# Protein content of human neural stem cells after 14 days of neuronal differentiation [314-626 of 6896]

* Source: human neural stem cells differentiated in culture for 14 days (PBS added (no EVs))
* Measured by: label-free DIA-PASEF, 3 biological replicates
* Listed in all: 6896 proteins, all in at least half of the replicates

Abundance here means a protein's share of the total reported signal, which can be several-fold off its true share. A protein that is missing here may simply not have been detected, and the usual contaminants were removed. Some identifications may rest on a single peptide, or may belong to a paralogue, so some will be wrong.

314. ACO2 (Aconitate hydratase, mitochondrial) [Q99798]	0.057%
315. RAD23B (UV excision repair protein RAD23 homolog B) [P54727]	0.057%
316. RAB5C (Ras-related protein Rab-5C) [P51148]	0.056%
317. UBE2D3/UBE2D2 (Ubiquitin-conjugating enzyme E2 D3) [P61077]	0.056%
318. TALDO1 (Transaldolase) [P37837]	0.056%
319. FABP5 (Fatty acid-binding protein 5) [Q01469]	0.056%
320. U2AF1 (Splicing factor U2AF 35 kDa subunit) [Q01081]	0.056%
321. RBBP4 (Histone-binding protein RBBP4) [Q09028]	0.056%
322. APMAP (Adipocyte plasma membrane-associated protein) [Q9HDC9]	0.056%
323. CXADR (Coxsackievirus and adenovirus receptor) [P78310]	0.055%
324. SF3B3 (Splicing factor 3B subunit 3) [Q15393]	0.055%
325. PRMT1 (Protein arginine N-methyltransferase 1) [Q99873]	0.055%
326. CCAR2 (Cell cycle and apoptosis regulator protein 2) [Q8N163]	0.055%
327. HYOU1 (Hypoxia up-regulated protein 1) [Q9Y4L1]	0.054%
328. AHCY (Adenosylhomocysteinase) [P23526]	0.054%
329. DAD1 (Dolichyl-diphosphooligosaccharide--protein glycosyltransferase subunit DAD1) [P61803]	0.054%
330. EWSR1 (RNA-binding protein EWS) [Q01844]	0.054%
331. HSPA1A/HSPA1B (Heat shock 70 kDa protein 1A) [P0DMV8]	0.054%
332. KPNB1 (Importin subunit beta-1) [Q14974]	0.054%
333. SFXN1 (Sideroflexin-1) [Q9H9B4]	0.054%
334. CNDP2 (Cytosolic non-specific dipeptidase) [Q96KP4]	0.054%
335. CTBP1 (C-terminal-binding protein 1) [Q13363]	0.054%
336. PALM (Paralemmin-1) [O75781]	0.054%
337. SNRNP70 (U1 small nuclear ribonucleoprotein 70 kDa) [P08621]	0.054%
338. PRDX3 (Thioredoxin-dependent peroxide reductase, mitochondrial) [P30048]	0.053%
339. PA2G4 (Proliferation-associated protein 2G4) [Q9UQ80]	0.053%
340. SNRPD2 (Small nuclear ribonucleoprotein Sm D2) [P62316]	0.053%
341. PSPC1 (Paraspeckle component 1) [Q8WXF1]	0.053%
342. RPL12 (Large ribosomal subunit protein uL11) [P30050]	0.053%
343. PSAT1 (Phosphoserine aminotransferase) [Q9Y617]	0.053%
344. CBX3 (Chromobox protein homolog 3) [Q13185]	0.053%
345. DSTN (Destrin) [P60981]	0.053%
346. UBQLN1 (Ubiquilin-1) [Q9UMX0]	0.053%
347. DYNLRB1 (Dynein light chain roadblock-type 1) [Q9NP97]	0.052%
348. ARPC1A (Actin-related protein 2/3 complex subunit 1A) [Q92747]	0.052%
349. RPS10 (Small ribosomal subunit protein eS10) [P46783]	0.052%
350. DDOST (Dolichyl-diphosphooligosaccharide--protein glycosyltransferase 48 kDa subunit) [P39656]	0.052%
351. U2AF2 (Splicing factor U2AF 65 kDa subunit) [P26368]	0.052%
352. ELAVL3 (ELAV-like protein 3) [Q14576]	0.052%
353. RAB3A (Ras-related protein Rab-3A) [P20336]	0.052%
354. NAP1L4 (Nucleosome assembly protein 1-like 4) [Q99733]	0.052%
355. HNRNPA0 (Heterogeneous nuclear ribonucleoprotein A0) [Q13151]	0.051%
356. VAPA (Vesicle-associated membrane protein-associated protein A) [Q9P0L0]	0.051%
357. UQCRFS1 (Cytochrome b-c1 complex subunit Rieske, mitochondrial) [P47985]	0.051%
358. CCT5 (T-complex protein 1 subunit epsilon) [P48643]	0.051%
359. CALU (Calumenin) [O43852]	0.051%
360. ACTN4 (Alpha-actinin-4) [O43707]	0.051%
361. DEK (Protein DEK) [P35659]	0.051%
362. SAFB (Scaffold attachment factor B1) [Q15424]	0.051%
363. TIA1 (Cytotoxic granule associated RNA binding protein TIA1) [P31483]	0.05%
364. RCN1 (Reticulocalbin-1) [Q15293]	0.05%
365. SYNCRIP (Heterogeneous nuclear ribonucleoprotein Q) [O60506]	0.05%
366. RPS15A (Small ribosomal subunit protein uS8) [P62244]	0.05%
367. NASP (Nuclear autoantigenic sperm protein) [P49321]	0.05%
368. RAB6A (Ras-related protein Rab-6A) [P20340]	0.049%
369. ENO2 (Gamma-enolase) [P09104]	0.049%
370. KRAS (GTPase KRas) [P01116]	0.049%
371. PGLS (6-phosphogluconolactonase) [O95336]	0.049%
372. BUB3 (Mitotic checkpoint protein BUB3) [O43684]	0.049%
373. RPS3A (Small ribosomal subunit protein eS1) [P61247]	0.049%
374. GNAQ (Guanine nucleotide-binding protein G(q) subunit alpha) [P50148]	0.049%
375. ZNF207 (BUB3-interacting and GLEBS motif-containing protein ZNF207) [O43670]	0.049%
376. OTUB1 (Ubiquitin thioesterase OTUB1) [Q96FW1]	0.049%
377. PSMA4 (Proteasome subunit alpha type-4) [P25789]	0.049%
378. SCRN1 (Secernin-1) [Q12765]	0.049%
379. MSN (Moesin) [P26038]	0.048%
380. MLEC (Malectin) [Q14165]	0.048%
381. FBL (rRNA 2'-O-methyltransferase fibrillarin) [P22087]	0.048%
382. KLC1 (Kinesin light chain 1) [Q07866]	0.048%
383. ELOB (Elongin-B) [Q15370]	0.048%
384. EIF5A (Eukaryotic translation initiation factor 5A-1) [P63241]	0.048%
385. CORO1C (Coronin-1C) [Q9ULV4]	0.048%
386. PTBP1 (Polypyrimidine tract-binding protein 1) [P26599]	0.048%
387. HRAS (GTPase HRas) [P01112]	0.048%
388. ATP5ME (ATP synthase F(0) complex subunit e, mitochondrial) [P56385]	0.048%
389. RPL9 (Large ribosomal subunit protein uL6) [P32969]	0.048%
390. NAP1L1 (Nucleosome assembly protein 1-like 1) [P55209]	0.048%
391. PSMA6 (Proteasome subunit alpha type-6) [P60900]	0.047%
392. PAFAH1B2 (Platelet-activating factor acetylhydrolase IB subunit alpha2) [P68402]	0.047%
393. RPN2 (Dolichyl-diphosphooligosaccharide--protein glycosyltransferase subunit 2) [P04844]	0.047%
394. GLUD1 (Glutamate dehydrogenase 1, mitochondrial) [P00367]	0.047%
395. EIF4A3 (Eukaryotic initiation factor 4A-III) [P38919]	0.047%
396. MAP4 (Microtubule-associated protein 4) [P27816]	0.047%
397. CSE1L (Exportin-2) [P55060]	0.047%
398. NUTF2 (Nuclear transport factor 2) [P61970]	0.047%
399. SAR1A (Small COPII coat GTPase SAR1A) [Q9NR31]	0.047%
400. CKMT1A (Creatine kinase U-type, mitochondrial) [P12532]	0.047%
401. ATP5PD (ATP synthase peripheral stalk subunit d, mitochondrial) [O75947]	0.047%
402. ACP1 (Low molecular weight phosphotyrosine protein phosphatase) [P24666]	0.047%
403. RUVBL2 (RuvB-like 2) [Q9Y230]	0.047%
404. SRP9 (Signal recognition particle 9 kDa protein) [P49458]	0.046%
405. IRGQ (Immunity-related GTPase family Q protein) [Q8WZA9]	0.046%
406. UGGT1 (UDP-glucose:glycoprotein glucosyltransferase 1) [Q9NYU2]	0.046%
407. GPM6A (Neuronal membrane glycoprotein M6-a) [P51674]	0.046%
408. PSMB7 (Proteasome subunit beta type-7) [Q99436]	0.046%
409. UBE2V2 (Ubiquitin-conjugating enzyme E2 variant 2) [Q15819]	0.046%
410. USP5 (Ubiquitin carboxyl-terminal hydrolase 5) [P45974]	0.046%
411. MAPT (Microtubule-associated protein tau) [P10636]	0.045%
412. COX7A2 (Cytochrome c oxidase subunit 7A2, mitochondrial) [P14406]	0.045%
413. PABPC1 (Polyadenylate-binding protein 1) [P11940]	0.045%
414. RPS16 (Small ribosomal subunit protein uS9) [P62249]	0.045%
415. CACYBP (Calcyclin-binding protein) [Q9HB71]	0.045%
416. TMED10 (Transmembrane emp24 domain-containing protein 10) [P49755]	0.045%
417. WDR1 (WD repeat-containing protein 1) [O75083]	0.044%
418. MYEF2 (Myelin expression factor 2) [Q9P2K5]	0.044%
419. ACTR3 (Actin-related protein 3) [P61158]	0.044%
420. ATP5F1C (ATP synthase F(1) complex subunit gamma, mitochondrial) [P36542]	0.044%
421. ACADM (Medium-chain specific acyl-CoA dehydrogenase, mitochondrial) [P11310]	0.044%
422. RANBP1 (Ran-specific GTPase-activating protein) [P43487]	0.044%
423. RPS21 (Small ribosomal subunit protein eS21) [P63220]	0.044%
424. NUP93 (Nuclear pore complex protein Nup93) [Q8N1F7]	0.043%
425. ARL3 (ADP-ribosylation factor-like protein 3) [P36405]	0.043%
426. SNU13 (NHP2-like protein 1) [P55769]	0.043%
427. BSG (Basigin) [P35613]	0.043%
428. HINT1 (Adenosine 5'-monophosphoramidase HINT1) [P49773]	0.043%
429. PSMC5 (26S proteasome regulatory subunit 8) [P62195]	0.043%
430. RPS13 (Small ribosomal subunit protein uS15) [P62277]	0.043%
431. RAB3C (Ras-related protein Rab-3C) [Q96E17]	0.043%
432. HNRNPUL2 (Heterogeneous nuclear ribonucleoprotein U-like protein 2) [Q1KMD3]	0.043%
433. RPS28 (Small ribosomal subunit protein eS28) [P62857]	0.043%
434. RCC1 (Regulator of chromosome condensation) [P18754]	0.042%
435. KIF5C (Kinesin heavy chain isoform 5C) [O60282]	0.042%
436. PSMC3 (26S proteasome regulatory subunit 6A) [P17980]	0.042%
437. MYL12B/MYL12A (Myosin regulatory light chain 12B) [O14950]	0.042%
438. RAB14 (Ras-related protein Rab-14) [P61106]	0.042%
439. RALA (Ras-related protein Ral-A) [P11233]	0.042%
440. RPL18 (Large ribosomal subunit protein eL18) [Q07020]	0.042%
441. SF3B2 (Splicing factor 3B subunit 2) [Q13435]	0.042%
442. ANP32B (Acidic leucine-rich nuclear phosphoprotein 32 family member B) [Q92688]	0.041%
443. RPS7 (Small ribosomal subunit protein eS7) [P62081]	0.041%
444. AP2B1 (AP-2 complex subunit beta) [P63010]	0.041%
445. NARS1 (Asparagine--tRNA ligase, cytoplasmic) [O43776]	0.041%
446. STXBP1 (Syntaxin-binding protein 1) [P61764]	0.041%
447. TUBB2A (Tubulin beta-2A chain) [Q13885]	0.041%
448. PPT1 (Palmitoyl-protein thioesterase 1) [P50897]	0.041%
449. RPL30 (Large ribosomal subunit protein eL30) [P62888]	0.041%
450. RPL7 (Large ribosomal subunit protein uL30) [P18124]	0.04%
451. DDX1 (ATP-dependent RNA helicase DDX1) [Q92499]	0.04%
452. SLC2A1 (Solute carrier family 2, facilitated glucose transporter member 1) [P11166]	0.04%
453. IPO5 (Importin-5) [O00410]	0.04%
454. ACAT1 (Acetyl-CoA acetyltransferase, mitochondrial) [P24752]	0.04%
455. LAMP2 (Lysosome-associated membrane glycoprotein 2) [P13473]	0.04%
456. ACTL6A (Actin-like protein 6A) [O96019]	0.04%
457. CCT6B (T-complex protein 1 subunit zeta-2) [Q92526]	0.04%
458. FAM98B (Protein FAM98B) [Q52LJ0]	0.04%
459. RPS26 (Small ribosomal subunit protein eS26) [P62854]	0.04%
460. OGA (Protein O-GlcNAcase) [O60502]	0.04%
461. SHMT2 (Serine hydroxymethyltransferase, mitochondrial) [P34897]	0.04%
462. NSF (Vesicle-fusing ATPase) [P46459]	0.04%
463. IMMT (MICOS complex subunit MIC60) [Q16891]	0.04%
464. RPL5 (Large ribosomal subunit protein uL18) [P46777]	0.039%
465. LSM4 (U6 snRNA-associated Sm-like protein LSm4) [Q9Y4Z0]	0.039%
466. PSMC2 (26S proteasome regulatory subunit 7) [P35998]	0.039%
467. RBP1 (Retinol-binding protein 1) [P09455]	0.039%
468. PSMB4 (Proteasome subunit beta type-4) [P28070]	0.039%
469. RAP1A (Ras-related protein Rap-1A) [P62834]	0.039%
470. RPS12 (Small ribosomal subunit protein eS12) [P25398]	0.039%
471. FEN1 (Flap endonuclease 1) [P39748]	0.039%
472. AK1 (Adenylate kinase isoenzyme 1) [P00568]	0.039%
473. GTF2I (General transcription factor II-I) [P78347]	0.039%
474. PSMB6 (Proteasome subunit beta type-6) [P28072]	0.039%
475. RAB35 (Ras-related protein Rab-35) [Q15286]	0.039%
476. GDAP1 (Ganglioside-induced differentiation-associated protein 1) [Q8TB36]	0.038%
477. PRPF19 (Pre-mRNA-processing factor 19) [Q9UMS4]	0.038%
478. JPT1 (Jupiter microtubule associated homolog 1) [Q9UK76]	0.038%
479. TUBA4A (Tubulin alpha-4A chain) [P68366]	0.038%
480. LBR (Delta(14)-sterol reductase LBR) [Q14739]	0.038%
481. PTBP2 (Polypyrimidine tract-binding protein 2) [Q9UKA9]	0.038%
482. VPS35 (Vacuolar protein sorting-associated protein 35) [Q96QK1]	0.038%
483. RPS11 (Small ribosomal subunit protein uS17) [P62280]	0.038%
484. HK1 (Hexokinase-1) [P19367]	0.038%
485. NUDT21 (Cleavage and polyadenylation specificity factor subunit 5) [O43809]	0.038%
486. ANP32E (Acidic leucine-rich nuclear phosphoprotein 32 family member E) [Q9BTT0]	0.038%
487. STX7 (Syntaxin-7) [O15400]	0.038%
488. PTTG1IP (Pituitary tumor-transforming gene 1 protein-interacting protein) [P53801]	0.038%
489. MAT2A (S-adenosylmethionine synthase isoform type-2) [P31153]	0.037%
490. ATP5PF (ATP synthase peripheral stalk subunit F6, mitochondrial) [P18859]	0.037%
491. RAB18 (Ras-related protein Rab-18) [Q9NP72]	0.037%
492. YBX1 (Y-box-binding protein 1) [P67809]	0.037%
493. EFTUD2 (116 kDa U5 small nuclear ribonucleoprotein component) [Q15029]	0.037%
494. SNCG (Gamma-synuclein) [O76070]	0.037%
495. COX5A (Cytochrome c oxidase subunit 5A, mitochondrial) [P20674]	0.037%
496. RCN2 (Reticulocalbin-2) [Q14257]	0.037%
497. TOP1 (DNA topoisomerase 1) [P11387]	0.037%
498. HACD3 (Very-long-chain (3R)-3-hydroxyacyl-CoA dehydratase 3) [Q9P035]	0.037%
499. SNRNP200 (U5 small nuclear ribonucleoprotein 200 kDa helicase) [O75643]	0.037%
500. MAPRE3 (Microtubule-associated protein RP/EB family member 3) [Q9UPY8]	0.037%
501. PPP1CC (Serine/threonine-protein phosphatase PP1-gamma catalytic subunit) [P36873]	0.037%
502. DHCR24 (Delta(24)-sterol reductase) [Q15392]	0.036%
503. CNPY2 (Protein canopy homolog 2) [Q9Y2B0]	0.036%
504. SEPTIN11 (Septin-11) [Q9NVA2]	0.036%
505. ESD (S-formylglutathione hydrolase) [P10768]	0.036%
506. ADD1 (Alpha-adducin) [P35611]	0.036%
507. ETFB (Electron transfer flavoprotein subunit beta) [P38117]	0.036%
508. PCNA (Proliferating cell nuclear antigen) [P12004]	0.036%
509. EIF6 (Eukaryotic translation initiation factor 6) [P56537]	0.036%
510. PSMA3 (Proteasome subunit alpha type-3) [P25788]	0.035%
511. NACA (Nascent polypeptide-associated complex subunit alpha, muscle-specific form) [E9PAV3]	0.035%
512. CELF1 (CUGBP Elav-like family member 1) [Q92879]	0.035%
513. PSMC1 (26S proteasome regulatory subunit 4) [P62191]	0.035%
514. RPS2 (Small ribosomal subunit protein uS5) [P15880]	0.035%
515. NCSTN (Nicastrin) [Q92542]	0.035%
516. PDHA1 (Pyruvate dehydrogenase E1 component subunit alpha, somatic form, mitochondrial) [P08559]	0.035%
517. RPL26 (Large ribosomal subunit protein uL24) [P61254]	0.035%
518. ECI1 (Enoyl-CoA delta isomerase 1, mitochondrial) [P42126]	0.035%
519. SEPTIN2 (Septin-2) [Q15019]	0.035%
520. SPTBN1 (Spectrin beta chain, non-erythrocytic 1) [Q01082]	0.035%
521. NPEPPS (Puromycin-sensitive aminopeptidase) [P55786]	0.035%
522. PSMD13 (26S proteasome non-ATPase regulatory subunit 13) [Q9UNM6]	0.035%
523. SLC25A24 (Mitochondrial adenyl nucleotide antiporter SLC25A24) [Q6NUK1]	0.035%
524. PPM1G (Protein phosphatase 1G) [O15355]	0.035%
525. KARS1 (Lysine--tRNA ligase) [Q15046]	0.035%
526. DYNC1LI2 (Cytoplasmic dynein 1 light intermediate chain 2) [O43237]	0.034%
527. MRRF (Ribosome-recycling factor, mitochondrial) [Q96E11]	0.034%
528. DLST (Dihydrolipoyllysine-residue succinyltransferase component of 2-oxoglutarate dehydrogenase complex, mitochondrial) [P36957]	0.034%
529. RPL17 (Large ribosomal subunit protein uL22) [P18621]	0.034%
530. PFKM (ATP-dependent 6-phosphofructokinase, muscle type) [P08237]	0.034%
531. AP2M1 (AP-2 complex subunit mu) [Q96CW1]	0.034%
532. PSMD14 (26S proteasome non-ATPase regulatory subunit 14) [O00487]	0.034%
533. MTDH (Protein LYRIC) [Q86UE4]	0.034%
534. DCTN2 (Dynactin subunit 2) [Q13561]	0.034%
535. GPI (Glucose-6-phosphate isomerase) [P06744]	0.034%
536. DECR1 (2,4-dienoyl-CoA reductase [(3E)-enoyl-CoA-producing], mitochondrial) [Q16698]	0.034%
537. HSD17B10 (3-hydroxyacyl-CoA dehydrogenase type-2) [Q99714]	0.034%
538. SRI (Sorcin) [P30626]	0.034%
539. RPS5 (Small ribosomal subunit protein uS7) [P46782]	0.034%
540. STRBP (Spermatid perinuclear RNA-binding protein) [Q96SI9]	0.034%
541. GMPS (GMP synthase [glutamine-hydrolyzing]) [P49915]	0.034%
542. CLIC1 (Chloride intracellular channel protein 1) [O00299]	0.034%
543. SSB (Lupus La protein) [P05455]	0.033%
544. CYB5B (Cytochrome b5 type B) [O43169]	0.033%
545. DDX3X (ATP-dependent RNA helicase DDX3X) [O00571]	0.033%
546. SNRPA1 (U2 small nuclear ribonucleoprotein A') [P09661]	0.033%
547. PCBP4 (Poly(rC)-binding protein 4) [P57723]	0.033%
548. FKBP3 (Peptidyl-prolyl cis-trans isomerase FKBP3) [Q00688]	0.033%
549. SND1 (Staphylococcal nuclease domain-containing protein 1) [Q7KZF4]	0.033%
550. SNRPD1 (Small nuclear ribonucleoprotein Sm D1) [P62314]	0.033%
551. ARPC5 (Actin-related protein 2/3 complex subunit 5) [O15511]	0.033%
552. DDB1 (DNA damage-binding protein 1) [Q16531]	0.033%
553. GLO1 (Lactoylglutathione lyase) [Q04760]	0.033%
554. SRSF6 (Serine/arginine-rich splicing factor 6) [Q13247]	0.033%
555. NUDC (Nuclear migration protein nudC) [Q9Y266]	0.033%
556. RPL4 (Large ribosomal subunit protein uL4) [P36578]	0.033%
557. GLRX (Glutaredoxin-1) [P35754]	0.033%
558. VPS26A (Vacuolar protein sorting-associated protein 26A) [O75436]	0.033%
559. L1CAM (Neural cell adhesion molecule L1) [P32004]	0.033%
560. EPB41 (Protein 4.1) [P11171]	0.033%
561. RPS27L (Ribosomal protein eS27-like) [Q71UM5]	0.033%
562. HADHB (Trifunctional enzyme subunit beta, mitochondrial) [P55084]	0.033%
563. MRPL12 (Large ribosomal subunit protein bL12m) [P52815]	0.032%
564. GNS (N-acetylglucosamine-6-sulfatase) [P15586]	0.032%
565. MAPK1 (Mitogen-activated protein kinase 1) [P28482]	0.032%
566. LSM7 (U6 snRNA-associated Sm-like protein LSm7) [Q9UK45]	0.032%
567. CTSB (Cathepsin B) [P07858]	0.032%
568. CPSF6 (Cleavage and polyadenylation specificity factor subunit 6) [Q16630]	0.032%
569. ATP2A2 (Sarcoplasmic/endoplasmic reticulum calcium ATPase 2) [P16615]	0.032%
570. CSTB (Cystatin-B) [P04080]	0.032%
571. GNB1 (Guanine nucleotide-binding protein G(I)/G(S)/G(T) subunit beta-1) [P62873]	0.032%
572. PSMD3 (26S proteasome non-ATPase regulatory subunit 3) [O43242]	0.032%
573. RAP1BL/RAP1B (Ras-related protein Rap-1b-like protein) [A6NIZ1]	0.032%
574. RTCB (RNA-splicing ligase RtcB homolog) [Q9Y3I0]	0.032%
575. RPS4X (Small ribosomal subunit protein eS4, X isoform) [P62701]	0.032%
576. PSMD8 (26S proteasome non-ATPase regulatory subunit 8) [P48556]	0.032%
577. MESD (LRP chaperone MESD) [Q14696]	0.032%
578. PPA1 (Inorganic pyrophosphatase) [Q15181]	0.032%
579. BCAT1 (Branched-chain-amino-acid aminotransferase, cytosolic) [P54687]	0.031%
580. LSM3 (U6 snRNA-associated Sm-like protein LSm3) [P62310]	0.031%
581. ENAH (Protein enabled homolog) [Q8N8S7]	0.031%
582. ATP6V1A (V-type proton ATPase catalytic subunit A) [P38606]	0.031%
583. VMA21 (Vacuolar ATPase assembly integral membrane protein VMA21) [Q3ZAQ7]	0.031%
584. BCL7A (B-cell CLL/lymphoma 7 protein family member A) [Q4VC05]	0.031%
585. LASP1 (LIM and SH3 domain protein 1) [Q14847]	0.031%
586. STRAP (Serine-threonine kinase receptor-associated protein) [Q9Y3F4]	0.031%
587. TXNRD1 (Thioredoxin reductase 1, cytoplasmic) [Q16881]	0.031%
588. TFG (Protein TFG) [Q92734]	0.031%
589. ISYNA1 (Inositol-3-phosphate synthase 1) [Q9NPH2]	0.031%
590. ARPC2 (Actin-related protein 2/3 complex subunit 2) [O15144]	0.031%
591. RPS17 (Small ribosomal subunit protein eS17) [P08708]	0.031%
592. EIF5 (Eukaryotic translation initiation factor 5) [P55010]	0.031%
593. FH (Fumarate hydratase, mitochondrial) [P07954]	0.031%
594. ATIC (Bifunctional purine biosynthesis protein ATIC) [P31939]	0.031%
595. LMAN2 (Vesicular integral-membrane protein VIP36) [Q12907]	0.031%
596. HSDL1 (Inactive hydroxysteroid dehydrogenase-like protein 1) [Q3SXM5]	0.031%
597. DDX6 (Probable ATP-dependent RNA helicase DDX6) [P26196]	0.03%
598. ACLY (ATP-citrate synthase) [P53396]	0.03%
599. RPL6 (Large ribosomal subunit protein eL6) [Q02878]	0.03%
600. SURF4 (Surfeit locus protein 4) [O15260]	0.03%
601. TUBB6 (Tubulin beta-6 chain) [Q9BUF5]	0.03%
602. CIRBP (Cold-inducible RNA-binding protein) [Q14011]	0.03%
603. ATP6V1B2 (V-type proton ATPase subunit B, brain isoform) [P21281]	0.03%
604. NSDHL (Sterol-4-alpha-carboxylate 3-dehydrogenase, decarboxylating) [Q15738]	0.03%
605. SCARB2 (Lysosome membrane protein 2) [Q14108]	0.03%
606. AK3 (GTP:AMP phosphotransferase AK3, mitochondrial) [Q9UIJ7]	0.03%
607. SSBP1 (Single-stranded DNA-binding protein, mitochondrial) [Q04837]	0.03%
608. PDAP1 (28 kDa heat- and acid-stable phosphoprotein) [Q13442]	0.03%
609. PUF60 (Poly(U)-binding-splicing factor PUF60) [Q9UHX1]	0.03%
610. LYPLA1 (Acyl-protein thioesterase 1) [O75608]	0.03%
611. EIF3K (Eukaryotic translation initiation factor 3 subunit K) [Q9UBQ5]	0.03%
612. LRPPRC (Leucine-rich PPR motif-containing protein, mitochondrial) [P42704]	0.03%
613. RBM39 (RNA-binding protein 39) [Q14498]	0.03%
614. PPP2CB (Serine/threonine-protein phosphatase 2A catalytic subunit beta isoform) [P62714]	0.029%
615. ATAT1 (Alpha-tubulin N-acetyltransferase 1) [Q5SQI0]	0.029%
616. SGTA (Small glutamine-rich tetratricopeptide repeat-containing protein alpha) [O43765]	0.029%
617. PRAF2 (PRA1 family protein 2) [O60831]	0.029%
618. STT3A (Dolichyl-diphosphooligosaccharide--protein glycosyltransferase subunit STT3A) [P46977]	0.029%
619. VAMP2 (Vesicle-associated membrane protein 2) [P63027]	0.029%
620. TOP2B (DNA topoisomerase 2-beta) [Q02880]	0.029%
621. MSI1 (RNA-binding protein Musashi homolog 1) [O43347]	0.029%
622. ATP5F1D (ATP synthase F(1) complex subunit delta, mitochondrial) [P30049]	0.029%
623. NDUFAB1 (Acyl carrier protein, mitochondrial) [O14561]	0.029%
624. LAMP1 (Lysosome-associated membrane glycoprotein 1) [P11279]	0.029%
625. SF3A3 (Splicing factor 3A subunit 3) [Q12874]	0.029%
626. NME2 (Nucleoside diphosphate kinase B) [P22392]	0.029%